Fat-soluble vitamins in ileal luminal contents of control-fed female C57BL/6 mice

Female C57BL/6 mice were kept on an isocaloric control diet for three weeks and sampled at six weeks of age. Fat-soluble vitamins were extracted into hexane from the contents of the terminal ileum and quantified by targeted LC-MS against standards for vitamins A, D, E and K. Dietary fat is needed for these vitamins to be absorbed, and whatever is not absorbed stays in the lumen.

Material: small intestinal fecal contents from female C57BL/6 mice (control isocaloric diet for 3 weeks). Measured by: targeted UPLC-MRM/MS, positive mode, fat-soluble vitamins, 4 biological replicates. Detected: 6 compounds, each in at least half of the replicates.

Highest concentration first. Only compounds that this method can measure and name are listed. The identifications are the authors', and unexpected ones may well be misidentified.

1. alpha-Tocopherol
2. Retinol
3. delta-Tocotrienol
4. delta-Tocopherol
5. Retinal
6. Vitamin K2

Alpha-tocopherol, the main form of vitamin E in standard rodent diets, far exceeds every other vitamin in this panel. Retinol is much more plentiful than retinal, and vitamin K2, which gut bacteria can produce, is present at low levels.